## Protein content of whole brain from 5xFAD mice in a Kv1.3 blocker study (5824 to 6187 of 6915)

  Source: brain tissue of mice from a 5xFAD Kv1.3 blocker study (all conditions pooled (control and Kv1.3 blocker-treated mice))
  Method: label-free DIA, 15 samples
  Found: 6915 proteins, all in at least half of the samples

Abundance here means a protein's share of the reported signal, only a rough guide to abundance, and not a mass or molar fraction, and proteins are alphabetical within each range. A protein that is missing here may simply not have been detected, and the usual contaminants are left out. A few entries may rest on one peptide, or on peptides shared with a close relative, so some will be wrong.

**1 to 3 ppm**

| gene | accession | description |
| --- | --- | --- |
| Aar2 | Q9D2V5 | Protein AAR2 homolog |
| Abca7 | Q91V24 | ATP-binding cassette sub-family A member 7 |
| Abcc4 | E9Q236 | ATP-binding cassette sub-family C member 4 |
| Abcc9 | P70170 | ATP-binding cassette sub-family C member 9 |
| Abhd5 | Q9DBL9 | 1-acylglycerol-3-phosphate O-acyltransferase ABHD5 |
| Adipor1 | Q91VH1 | Adiponectin receptor protein 1 |
| Afap1l2 | Q5DTU0 | Actin filament-associated protein 1-like 2 |
| Ago3 | Q8CJF9 | Protein argonaute-3 |
| Ahsg | P29699 | Alpha-2-HS-glycoprotein |
| Aig1 | Q9D8B1 | Androgen-induced gene 1 protein |
| Aldh16a1 | Q571I9 | Aldehyde dehydrogenase family 16 member A1 |
| Ankrd40 | Q5SUE8 | Ankyrin repeat domain-containing protein 40 |
| Ap5m1 | Q8BJ63 | AP-5 complex subunit mu-1 |
| Apba3 | O88888 | Amyloid-beta A4 precursor protein-binding family A member 3 |
| Arb2a | Q3TNH5 | Cotranscriptional regulator ARB2A |
| Arhgap6 | O54834 | Rho GTPase-activating protein 6 |
| Arnt2 | Q61324 | Aryl hydrocarbon receptor nuclear translocator 2 |
| Ascc1 | Q9D8Z1 | Activating signal cointegrator 1 complex subunit 1 |
| Ascc2 | Q91WR3 | Activating signal cointegrator 1 complex subunit 2 |
| Atf7ip | Q7TT18 | Activating transcription factor 7-interacting protein 1 |
| Atg14 | Q8CDJ3 | Beclin 1-associated autophagy-related key regulator |
| Baiap3 | Q80TT2 | BAI1-associated protein 3 |
| Bbs4 | Q8C1Z7 | BBSome complex member BBS4 |
| Bcl11b | Q99PV8 | B-cell lymphoma/leukemia 11B |
| Bicd1 | Q8BR07 | Protein bicaudal D homolog 1 |
| Bicd2 | Q921C5 | Protein bicaudal D homolog 2 |
| Blnk | Q9QUN3 | B-cell linker protein |
| Brinp3 | Q499E0 | BMP/retinoic acid-inducible neural-specific protein 3 |
| Btbd9 | Q8C726 | BTB/POZ domain-containing protein 9 |
| C1qtnf5 | Q8K479 | Complement C1q tumor necrosis factor-related protein 5 |
| C3 | P01027 | Complement C3 |
| Cacng7 | P62956 | Voltage-dependent calcium channel gamma-7 subunit |
| Camk1g | Q91VB2 | Calcium/calmodulin-dependent protein kinase type 1G |
| Casd1 | Q7TN73 | N-acetylneuraminate (7)9-O-acetyltransferase |
| Casq2 | O09161 | Calsequestrin-2 |
| Cc2d1b | Q8BRN9 | Coiled-coil and C2 domain-containing protein 1B |
| Ccnk | O88874 | Cyclin-K |
| Ccnyl1 | D3YUJ3 | Cyclin-Y-like protein 1 |
| Cdc123 | Q8CII2 | Translation initiation factor eIF2 assembly protein |
| Cdc34 | Q8CFI2 | Ubiquitin-conjugating enzyme E2 R1 |
| Cdh12 | Q5RJH3 | Cadherin-12 |
| Cdk11b | P24788 | Cyclin-dependent kinase 11B |
| Cep131 | Q62036 | Centrosomal protein of 131 kDa |
| Cfap410 | Q8C6G1 | Cilia- and flagella-associated protein 410 |
| Cggbp1 | Q8BHG9 | CGG triplet repeat-binding protein 1 |
| Chchd5 | Q9CQP3 | Coiled-coil-helix-coiled-coil-helix domain-containing protein 5 |
| Ciao2a | Q9DCL2 | Cytosolic iron-sulfur assembly component 2A |
| Cldn5 | O54942 | Claudin-5 |
| Clic6 | Q8BHB9 | Chloride intracellular channel protein 6 |
| Cnep1r1 | Q3UJ81 | Nuclear envelope phosphatase-regulatory subunit 1 |
| Cnih1 | O35372 | Protein cornichon homolog 1 |
| Cnn1 | Q08091 | Calponin-1 |
| Cnn2 | Q08093 | Calponin-2 |
| Cnnm4 | Q69ZF7 | Metal transporter CNNM4 |
| Cntn6 | Q9JMB8 | Contactin-6 |
| Cog1 | Q9Z160 | Conserved oligomeric Golgi complex subunit 1 |
| Cp | Q61147 | Ceruloplasmin |
| Crabp2 | P22935 | Cellular retinoic acid-binding protein 2 |
| Cradd | O88843 | Death domain-containing protein CRADD |
| Cript | O70333 | Cysteine-rich PDZ-binding protein |
| Crtc3 | Q91X84 | CREB-regulated transcription coactivator 3 |
| Ctu1 | Q99J10 | Cytoplasmic tRNA 2-thiolation protein 1 |
| Cyp2s1 | Q9DBX6 | Cytochrome P450 2S1 |
| Cyp4f14 | Q9EP75 | Leukotriene-B4 omega-hydroxylase 3 |
| Cyp4x1 | Q6A152 | Cytochrome P450 4X1 |
| Cyp7b1 | Q60991 | Cytochrome P450 7B1 |
| Dab2 | P98078 | Disabled homolog 2 |
| Dcp2 | Q9CYC6 | m7GpppN-mRNA hydrolase |
| Dctpp1 | Q9QY93 | dCTP pyrophosphatase 1 |
| Dhx8 | A2A4P0 | ATP-dependent RNA helicase DHX8 |
| Dido1 | Q8C9B9 | Death-inducer obliterator 1 |
| Dis3 | Q9CSH3 | Exosome complex exonuclease RRP44 |
| Dixdc1 | Q80Y83 | Dixin |
| Dlg5 | E9Q9R9 | Disks large homolog 5 |
| Dlk1 | Q09163 | Protein delta homolog 1 |
| Dmap1 | Q9JI44 | DNA methyltransferase 1-associated protein 1 |
| Dnajc27 | Q8CFP6 | DnaJ homolog subfamily C member 27 |
| Dnmt1 | P13864 | DNA (cytosine-5)-methyltransferase 1 |
| Dnph1 | Q80VJ3 | 5-hydroxymethyl-dUMP N-hydrolase |
| Dock11 | A2AF47 | Dedicator of cytokinesis protein 11 |
| Dop1a | Q8BL99 | Protein DOP1A |
| Dph5 | Q9CWQ0 | Diphthine methyl ester synthase |
| Dus3l | Q91XI1 | tRNA-dihydrouridine(47) synthase [NAD(P)(+)]-like |
| Dusp12 | Q9D0T2 | Dual specificity protein phosphatase 12 |
| Dvl1 | P51141 | Segment polarity protein dishevelled homolog DVL-1 |
| Dvl3 | Q61062 | Segment polarity protein dishevelled homolog DVL-3 |
| Ebpl | Q9D0P0 | Emopamil-binding protein-like |
| Ecd | Q9CS74 | Protein ecdysoneless homolog |
| Ei24 | Q61070 | Etoposide-induced protein 2.4 |
| Eif1ad | Q3THJ3 | Probable RNA-binding protein EIF1AD |
| Elovl5 | Q8BHI7 | Very long chain fatty acid elongase 5 |
| Eml3 | Q8VC03 | Echinoderm microtubule-associated protein-like 3 |
| Enpep | P16406 | Glutamyl aminopeptidase |
| Entrep2 | Q6A044 | Protein ENTREP2 |
| Epha6 | Q62413 | Ephrin type-A receptor 6 |
| Ercc2 | O08811 | General transcription and DNA repair factor IIH helicase subunit XPD |
| Ercc4 | Q9QZD4 | DNA repair endonuclease XPF |
| Esam | Q925F2 | Endothelial cell-selective adhesion molecule |
| Evi2a | P20934 | Protein EVI2A |
| Exosc10 | P56960 | Exosome complex component 10 |
| Exosc6 | Q8BTW3 | Exosome complex component MTR3 |
| Fam174a | Q9D3L0 | Membrane protein FAM174A |
| Fam89b | Q9QUI1 | Leucine repeat adapter protein 25 |
| Faxc | Q3UMF9 | Failed axon connections homolog |
| Fbxo44 | Q8BK26 | F-box only protein 44 |
| Fcer1g | P20491 | High affinity immunoglobulin epsilon receptor subunit gamma |
| Fer | P70451 | Tyrosine-protein kinase Fer |
| Fga | E9PV24 | Fibrinogen alpha chain |
| Fgf14 | P70379 | Fibroblast growth factor 14 |
| Fhod3 | Q76LL6 | FH1/FH2 domain-containing protein 3 |
| Flcn | Q8QZS3 | Folliculin |
| Flt1 | P35969 | Vascular endothelial growth factor receptor 1 |
| Fmc1 | Q9CR13 | Protein FMC1 homolog |
| Fndc10 | A2A9Q0 | Fibronectin type III domain-containing protein 10 |
| Foxk2 | Q3UCQ1 | Forkhead box protein K2 |
| Foxp1 | P58462 | Forkhead box protein P1 |
| Frg1 | P97376 | Protein FRG1 |
| Galnt1 | O08912 | Polypeptide N-acetylgalactosaminyltransferase 1 |
| Galt | Q03249 | Galactose-1-phosphate uridylyltransferase |
| Ganc | Q8BVW0 | Neutral alpha-glucosidase C |
| Gatad2a | Q8CHY6 | Transcriptional repressor p66 alpha |
| Ggt1 | Q60928 | Glutathione hydrolase 1 proenzyme |
| Gins4 | Q99LZ3 | DNA replication complex GINS protein SLD5 |
| Gjb1 | P28230 | Gap junction beta-1 protein |
| Gkap1 | Q9JMB0 | G kinase-anchoring protein 1 |
| Glmp | Q9JHJ3 | Glycosylated lysosomal membrane protein |
| Gnl3 | Q8CI11 | Guanine nucleotide-binding protein-like 3 |
| Gnl3l | Q6PGG6 | Guanine nucleotide-binding protein-like 3-like protein |
| Golga1 | Q9CW79 | Golgin subfamily A member 1 |
| Gpat4 | Q8K2C8 | Glycerol-3-phosphate acyltransferase 4 |
| Gpatch8 | A2A6A1 | G patch domain-containing protein 8 |
| Gpr26 | Q8BZA7 | G-protein coupled receptor 26 |
| Gpr50 | O88495 | Melatonin-related receptor |
| Gpr88 | Q9EPB7 | G protein-coupled receptor 88 |
| Gramd1a | Q8VEF1 | Protein Aster-A |
| Gramd4 | Q8CB44 | GRAM domain-containing protein 4 |
| Grwd1 | Q810D6 | Glutamate-rich WD repeat-containing protein 1 |
| Gtf2e1 | Q9D0D5 | General transcription factor IIE subunit 1 |
| Hdac1 | O09106 | Histone deacetylase 1 |
| Hs2st1 | Q8R3H7 | Heparan sulfate 2-O-sulfotransferase 1 |
| Hsd11b1 | P50172 | 11-beta-hydroxysteroid dehydrogenase 1 |
| Hycc1 | Q6P9N1 | Hyccin |
| Ier3ip1 | Q9CR20 | Immediate early response 3-interacting protein 1 |
| Ifit2 | Q64112 | Interferon-induced protein with tetratricopeptide repeats 2 |
| Ift81 | O35594 | Intraflagellar transport protein 81 homolog |
| Il33 | Q8BVZ5 | Interleukin-33 |
| Inmt | P40936 | Indolethylamine N-methyltransferase |
| Ints1 | Q6P4S8 | Integrator complex subunit 1 |
| Ints11 | Q9CWS4 | Integrator complex subunit 11 |
| Ints3 | Q7TPD0 | Integrator complex subunit 3 |
| Ipo13 | Q8K0C1 | Importin-13 |
| Irf2bp1 | Q8R3Y8 | Interferon regulatory factor 2-binding protein 1 |
| Iws1 | Q8C1D8 | Protein IWS1 homolog |
| Kcnab3 | P97382 | Voltage-gated potassium channel subunit beta-3 |
| Kcnh7 | Q9ER47 | Voltage-gated inwardly rectifying potassium channel KCNH7 |
| Kcnn2 | P58390 | Small conductance calcium-activated potassium channel protein 2 |
| Kiaa0319 | Q5SZV5 | Dyslexia-associated protein KIAA0319 homolog |
| Klhdc2 | Q4G5Y1 | Kelch domain-containing protein 2 |
| Kmt2d | Q6PDK2 | Histone-lysine N-methyltransferase 2D |
| Kpna2 | P52293 | Importin subunit alpha-1 |
| Kptn | Q8VCX6 | KICSTOR complex protein kaptin |
| Kti12 | Q9D1R2 | Protein KTI12 homolog |
| Lage3 | Q9CR70 | EKC/KEOPS complex subunit Lage3 |
| Lancl3 | Q8CD19 | LanC-like protein 3 |
| Ldb3 | Q9JKS4 | LIM domain-binding protein 3 |
| Lemd2 | Q6DVA0 | LEM domain-containing protein 2 |
| Leprotl1 | Q9CQ74 | Leptin receptor overlapping transcript-like 1 |
| Lpl | P11152 | Lipoprotein lipase |
| Lrch1 | P62046 | Leucine-rich repeat and calponin homology domain-containing protein 1 |
| Lrrc4 | Q99PH1 | Leucine-rich repeat-containing protein 4 |
| Lrrc58 | Q3UGP9 | Leucine-rich repeat-containing protein 58 |
| Lurap1 | Q9D6I9 | Leucine rich adaptor protein 1 |
| Lyz1 | P17897 | Lysozyme C-1 |
| Mad1l1 | Q9WTX8 | Mitotic spindle assembly checkpoint protein MAD1 |
| Mad2l1 | Q9Z1B5 | Mitotic spindle assembly checkpoint protein MAD2A |
| Mapda | Q80SY6 | N6-Methyl-AMP deaminase |
| Mcfd2 | Q8K5B2 | Multiple coagulation factor deficiency protein 2 homolog |
| Mcmbp | Q8R3C0 | Mini-chromosome maintenance complex-binding protein |
| Megf10 | Q6DIB5 | Multiple epidermal growth factor-like domains protein 10 |
| Mid1ip1 | Q9CQ20 | Mid1-interacting protein 1 |
| Minar2 | Q8C4X7 | Major intrinsically disordered NOTCH2-binding receptor 1-like homolog |
| Mmp17 | Q9R0S3 | Matrix metalloproteinase-17 |
| Morf4l2 | Q9R0Q4 | Mortality factor 4-like protein 2 |
| Mrc2 | Q64449 | C-type mannose receptor 2 |
| Msh2 | P43247 | DNA mismatch repair protein Msh2 |
| Mtatp6 | P00848 | ATP synthase F(0) complex subunit a |
| Mttp | O08601 | Microsomal triglyceride transfer protein large subunit |
| Myd88 | P22366 | Myeloid differentiation primary response protein MyD88 |
| Ncf1 | Q09014 | Neutrophil cytosol factor 1 |
| Ncf2 | O70145 | Neutrophil cytosol factor 2 |
| Ncoa1 | P70365 | Nuclear receptor coactivator 1 |
| Ndp | P48744 | Norrin |
| Neurl1 | Q923S6 | E3 ubiquitin-protein ligase NEURL1 |
| Neurl4 | Q5NCX5 | Neuralized-like protein 4 |
| Nfia | Q02780 | Nuclear factor 1 A-type |
| Nfib | P97863 | Nuclear factor 1 B-type |
| Nfkb1 | P25799 | Nuclear factor NF-kappa-B p105 subunit |
| Nfyc | P70353 | Nuclear transcription factor Y subunit gamma |
| Ngb | Q9ER97 | Neuroglobin |
| Nipbl | Q6KCD5 | Nipped-B-like protein |
| Nkrf | Q8BY02 | NF-kappa-B-repressing factor |
| Nlk | O54949 | Serine/threonine-protein kinase NLK |
| Noc4l | Q8BHY2 | Nucleolar complex protein 4 homolog |
| Nprl3 | Q8VIJ8 | GATOR1 complex protein NPRL3 |
| Nr2f1 | Q60632 | COUP transcription factor 1 |
| Nrl | P54846 | Neural retina-specific leucine zipper protein |
| Nsun4 | Nsun4 |  |
| Ntn1 | O09118 | Netrin-1 |
| Nubp1 | Q9R060 | Cytosolic Fe-S cluster assembly factor NUBP1 |
| Oas1a | P11928 | 2'-5'-oligoadenylate synthase 1A |
| Olfml3 | Q8BK62 | Olfactomedin-like protein 3 |
| Optn | Q8K3K8 | Optineurin |
| Otulinl | Q3TVP5 | Inactive ubiquitin thioesterase OTULINL |
| P2ry13 | Q9D8I2 | P2Y purinoceptor 13 |
| Pank1 | Q8K4K6 | Pantothenate kinase 1 |
| Parp12 | Q8BZ20 | Protein mono-ADP-ribosyltransferase PARP12 |
| Pcdha7 | Q91Y13 | Protocadherin alpha-7 |
| Pde4dip | Q80YT7 | Myomegalin |
| Pdlim3 | O70209 | PDZ and LIM domain protein 3 |
| Pex16 | Q91XC9 | Peroxisomal membrane protein PEX16 |
| Phc3 | Q8CHP6 | Polyhomeotic-like protein 3 |
| Phf20l1 | Q8CCJ9 | PHD finger protein 20-like protein 1 |
| Phip | Q8VDD9 | PH-interacting protein |
| Phlpp2 | Q8BXA7 | PH domain leucine-rich repeat-containing protein phosphatase 2 |
| Pi4kb | Q8BKC8 | Phosphatidylinositol 4-kinase beta |
| Plat | P11214 | Tissue-type plasminogen activator |
| Plekha7 | Q3UIL6 | Pleckstrin homology domain-containing family A member 7 |
| Plppr1 | Q8BFZ2 | Phospholipid phosphatase-related protein type 1 |
| Pogz | Q8BZH4 | Pogo transposable element with ZNF domain |
| Polr3f | Q921X6 | DNA-directed RNA polymerase III subunit RPC6 |
| Pon3 | Q62087 | Serum paraoxonase/lactonase 3 |
| Ppig | A2AR02 | Peptidyl-prolyl cis-trans isomerase G |
| Ppm1l | Q8BHN0 | Protein phosphatase 1L |
| Ppp1r10 | Q80W00 | Serine/threonine-protein phosphatase 1 regulatory subunit 10 |
| Prkg1 | P0C605 | cGMP-dependent protein kinase 1 |
| Prpf40b | Q80W14 | Pre-mRNA-processing factor 40 homolog B |
| Psme3ip1 | Q91WE2 | PSME3-interacting protein |
| Psme4 | Q5SSW2 | Proteasome activator complex subunit 4 |
| Ptpn2 | Q06180 | Tyrosine-protein phosphatase non-receptor type 2 |
| Pwp1 | Q99LL5 | Periodic tryptophan protein 1 homolog |
| Qpctl | Q8BH73 | Glutaminyl-peptide cyclotransferase-like protein |
| Rab37 | Q9JKM7 | Ras-related protein Rab-37 |
| Rab40c | Q8VHQ4 | Ras-related protein Rab-40C |
| Radil | Q69Z89 | Ras-associating and dilute domain-containing protein |
| Rassf2 | Q8BMS9 | Ras association domain-containing protein 2 |
| Rbm33 | Q9CXK9 | RNA-binding protein 33 |
| Rcan3 | Q9JKK0 | Calcipressin-3 |
| Rela | Q04207 | Transcription factor p65 |
| Rftn1 | Q6A0D4 | Raftlin |
| Rgs19 | Q9CX84 | Regulator of G-protein signaling 19 |
| Rhoq | Q8R527 | Rho-related GTP-binding protein RhoQ |
| Ric3 | Q8BPM6 | Protein RIC-3 |
| Rit1 | P70426 | GTP-binding protein Rit1 |
| Rnaset2a/Rnaset2b | C0HKG5 | Ribonuclease T2-A |
| Rnf130 | Q8VEM1 | E3 ubiquitin-protein ligase RNF130 |
| Rnf41 | Q8BH75 | E3 ubiquitin-protein ligase NRDP1 |
| Rngtt | O55236 | mRNA-capping enzyme |
| Robo1 | O89026 | Roundabout homolog 1 |
| Rpgr | Q9R0X5 | X-linked retinitis pigmentosa GTPase regulator |
| Rrp12 | Q6P5B0 | RRP12-like protein |
| Rspry1 | Q8BVR6 | RING finger and SPRY domain-containing protein 1 |
| Rtkn | Q8C6B2 | Rhotekin |
| Rusc1 | Q8BG26 | AP-4 complex accessory subunit RUSC1 |
| Saal1 | Q9D2C2 | Protein SAAL1 |
| Safb2 | Q80YR5 | Scaffold attachment factor B2 |
| Sanbr | Q68FF0 | SANT and BTB domain regulator of class switch recombination |
| Sbf2 | E9PXF8 | Myotubularin-related protein 13 |
| Sbno1 | Q689Z5 | Protein strawberry notch homolog 1 |
| Selenoh | Q3UQA7 | Selenoprotein H |
| Selenom | Q8VHC3 | Selenoprotein M |
| Sema4f | Q9Z123 | Semaphorin-4F |
| Senp3 | Q9EP97 | Sentrin-specific protease 3 |
| Sergef | Q80YD6 | Secretion-regulating guanine nucleotide exchange factor |
| Serpinf1 | P97298 | Pigment epithelium-derived factor |
| Sft2d1 | Q5SSN7 | Vesicle transport protein SFT2A |
| Sgpp1 | Q9JI99 | Sphingosine-1-phosphate phosphatase 1 |
| Shd | O88834 | SH2 domain-containing adapter protein D |
| Sike1 | Q9CPR7 | Suppressor of IKBKE 1 |
| Sil1 | Q9EPK6 | Nucleotide exchange factor SIL1 |
| Slc16a3 | P57787 | Monocarboxylate transporter 4 |
| Slc18a3 | O35304 | Vesicular acetylcholine transporter |
| Slc22a4 | Q9Z306 | Solute carrier family 22 member 4 |
| Slc25a17 | O70579 | Peroxisomal membrane protein PMP34 |
| Slc26a6 | Q8CIW6 | Solute carrier family 26 member 6 |
| Slc35e1 | Q8CD26 | Solute carrier family 35 member E1 |
| Slc36a4 | Q8CH36 | Neutral amino acid uniporter 4 |
| Slc39a11 | Q8BWY7 | Zinc transporter ZIP11 |
| Slc45a1 | Q8BIV7 | Proton-associated sugar transporter A |
| Slc6a2 | O55192 | Sodium-dependent noradrenaline transporter |
| Slc6a8 | Q8VBW1 | Sodium- and chloride-dependent creatine transporter 1 |
| Slc7a6os | Q7TPE5 | Probable RNA polymerase II nuclear localization protein SLC7A6OS |
| Slc9a9 | Q8BZ00 | Sodium/hydrogen exchanger 9 |
| Slit3 | Q9WVB4 | Slit homolog 3 protein |
| Smad1 | P70340 | Mothers against decapentaplegic homolog 1 |
| Smarcd3 | Q6P9Z1 | SWI/SNF-related matrix-associated actin-dependent regulator of chromatin subfamily D member 3 |
| Snx10 | Q9CWT3 | Sorting nexin-10 |
| Snx25 | Q3ZT31 | Sorting nexin-25 |
| Ssh3 | Q8K330 | Protein phosphatase Slingshot homolog 3 |
| Stard5 | Q9EPQ7 | StAR-related lipid transfer protein 5 |
| Ston2 | Q8BZ60 | Stonin-2 |
| Sumf2 | Q8BPG6 | Inactive C-alpha-formylglycine-generating enzyme 2 |
| Sytl5 | Q80T23 | Synaptotagmin-like protein 5 |
| Szt2 | A2A9C3 | KICSTOR complex protein SZT2 |
| Tab3 | Q571K4 | TGF-beta-activated kinase 1 and MAP3K7-binding protein 3 |
| Taf9b | Q6NZA9 | Transcription initiation factor TFIID subunit 9B |
| Tbp | P29037 | TATA-box-binding protein |
| Tceal1 | Q921P9 | Transcription elongation factor A protein-like 1 |
| Tdp1 | Q8BJ37 | Tyrosyl-DNA phosphodiesterase 1 |
| Tex10 | Q3URQ0 | Testis-expressed protein 10 |
| Tfeb | Q9R210 | Transcription factor EB |
| Thbs4 | Q9Z1T2 | Thrombospondin-4 |
| Thoc5 | Q8BKT7 | THO complex subunit 5 homolog |
| Timm21 | Q8CCM6 | Mitochondrial import inner membrane translocase subunit Tim21 |
| Tle4 | Q62441 | Transducin-like enhancer protein 4 |
| Tlnrd1 | Q9ERE8 | Talin rod domain-containing protein 1 |
| Tmem132e | Q6IEE6 | Transmembrane protein 132E |
| Tmem147 | Q9CQG6 | BOS complex subunit TMEM147 |
| Tmem259 | Q8CIV2 | Membralin |
| Tmem51 | Q99LG1 | Transmembrane protein 51 |
| Tomm7 | Q9D173 | Mitochondrial import receptor subunit TOM7 homolog |
| Top3b | Q9Z321 | DNA topoisomerase 3-beta-1 |
| Tor1b | Q9ER41 | Torsin-1B |
| Trabd | Q99JY4 | TraB domain-containing protein |
| Tram1 | Q91V04 | Translocating chain-associated membrane protein 1 |
| Trip4 | Q9QXN3 | Activating signal cointegrator 1 |
| Trrap | Q80YV3 | Transformation/transcription domain-associated protein |
| Tsc22d4 | Q9EQN3 | TSC22 domain family protein 4 |
| Tsen15 | Q8R3W5 | tRNA-splicing endonuclease subunit Sen15 |
| Tsen34 | Q8BMZ5 | tRNA-splicing endonuclease subunit Sen34 |
| Tspan5 | P62080 | Tetraspanin-5 |
| Tspan8 | Q8R3G9 | Tetraspanin-8 |
| Tssc4 | Q9JHE7 | U5 small nuclear ribonucleoprotein TSSC4 |
| Ttc8 | Q8VD72 | Tetratricopeptide repeat protein 8 |
| Tubg1 | P83887 | Tubulin gamma-1 chain |
| Tulp4 | Q9JIL5 | Tubby-related protein 4 |
| Ube2g2 | P60605 | Ubiquitin-conjugating enzyme E2 G2 |
| Ube2j2 | Q6P073 | Ubiquitin-conjugating enzyme E2 J2 |
| Ufsp1 | Q9CZP0 | Ufm1-specific protease 1 |
| Ulk1 | O70405 | Serine/threonine-protein kinase ULK1 |
| Uqcc3 | Q8K2T4 | Ubiquinol-cytochrome-c reductase complex assembly factor 3 |
| Uqcc5 | Q8C1Q6 | Ubiquinol-cytochrome c reductase complex assembly factor 5 |
| Uqcr11 | Q9CPX8 | Cytochrome b-c1 complex subunit 10 |
| Usp33 | Q8R5K2 | Ubiquitin carboxyl-terminal hydrolase 33 |
| Usp54 | Q8BL06 | Ubiquitin carboxyl-terminal hydrolase 54 |
| Vangl2 | Q91ZD4 | Vang-like protein 2 |
| Vkorc1 | Q9CRC0 | Vitamin K epoxide reductase complex subunit 1 |
| Vopp1 | Q8R1C3 | WW domain binding protein VOPP1 |
| Vps9d1 | Q8C190 | VPS9 domain-containing protein 1 |
| Vstm2b | Q9JME9 | V-set and transmembrane domain-containing protein 2B |
| Wac | Q924H7 | WW domain-containing adapter protein with coiled-coil |
| Wdr24 | Q8CFJ9 | GATOR2 complex protein WDR24 |
| Wdr43 | Q6ZQL4 | WD repeat-containing protein 43 |
| Wdr73 | Q9CWR1 | Integrator complex assembly factor WDR73 |
| Wtap | Q9ER69 | Pre-mRNA-splicing regulator WTAP |
| Xab2 | Q9DCD2 | Pre-mRNA-splicing factor SYF1 |
| Xaf1 | Q5NBU8 | XIAP-associated factor 1 |
| Xrcc6 | P23475 | X-ray repair cross-complementing protein 6 |
| Yipf3 | Q3UDR8 | Protein YIPF3 |
| Yipf4 | Q8C407 | Protein YIPF4 |
| Yipf5 | Q9EQQ2 | Protein YIPF5 |
| Zbtb18 | Q9WUK6 | Zinc finger and BTB domain-containing protein 18 |
| Zc3hc1 | Q80YV2 | Zinc finger C3HC-type protein 1 |
| Zfyve21 | Q8VCM3 | Zinc finger FYVE domain-containing protein 21 |
| Zgpat | Q8VDM1 | Zinc finger CCCH-type with G patch domain-containing protein |